**Chlamydomonas reinhardtii Uncharacterized protein (CHLRE_05g242858v5)**

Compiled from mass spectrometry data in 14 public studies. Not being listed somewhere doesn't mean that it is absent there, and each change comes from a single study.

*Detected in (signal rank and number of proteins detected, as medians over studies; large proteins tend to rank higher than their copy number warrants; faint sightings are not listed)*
* cultured cells  no. 1200 of 3000 (11 studies, middle half 1100 to 1800)

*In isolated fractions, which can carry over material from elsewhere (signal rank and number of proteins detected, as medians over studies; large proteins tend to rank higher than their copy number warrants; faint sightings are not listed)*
* cultured cells, lipid droplets  no. 89 of 390 (1 study)
* cultured cells, nucleus  no. 110 of 460 (1 study)

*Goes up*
* very low CO2 (24 h) vs high CO2, in wild type [Chlamydomonas reinhardtii CC-4349 cells grown photoautotrophically]: 2× (n=6)

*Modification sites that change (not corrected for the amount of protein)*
* S767 phosphorylation (CHLRE_05g242858v5): high light for 24 h vs normal light [Chlamydomonas reinhardtii cells grown photoautotrophically in TP medium (strains CC-124, CC-125 and CC-4375 IFT46::YFP)]: 1.8× higher (n=12)
* T1431 and/or S1434 phosphorylation (CHLRE_05g242858v5): high light for 24 h vs normal light [Chlamydomonas reinhardtii cells grown photoautotrophically in TP medium (strains CC-124, CC-125 and CC-4375 IFT46::YFP)]: 2.7× higher (n=12)